## PCSK9 knockdown versus control siRNA in conditioned medium of human EndoC-βH1 beta cells

PCSK9 is a secreted proprotein convertase that binds the LDL receptor and targets it for lysosomal degradation. Here, human EndoC-βH1 beta cells were transfected with siRNA against PCSK9 or with a non-targeting control siRNA. After 72 hours in serum-free, albumin-free medium, the conditioned media were compared by label-free data-independent acquisition proteomics.

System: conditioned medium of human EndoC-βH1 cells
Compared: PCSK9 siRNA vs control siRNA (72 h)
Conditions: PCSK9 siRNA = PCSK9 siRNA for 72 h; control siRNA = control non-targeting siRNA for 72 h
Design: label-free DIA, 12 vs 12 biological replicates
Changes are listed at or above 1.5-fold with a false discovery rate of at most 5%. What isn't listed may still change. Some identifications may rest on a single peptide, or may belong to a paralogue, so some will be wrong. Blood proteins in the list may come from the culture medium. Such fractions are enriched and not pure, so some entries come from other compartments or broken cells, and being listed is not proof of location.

Of 3263 proteins tested, none was higher and 1 lower in “PCSK9 siRNA” than in “control siRNA”.

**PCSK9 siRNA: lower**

| symbol | fold |
| --- | --- |
| PCSK9 | 2.6× |

PCSK9 itself fell about 2.6-fold, consistently in every knockdown replicate. This confirms the knockdown worked.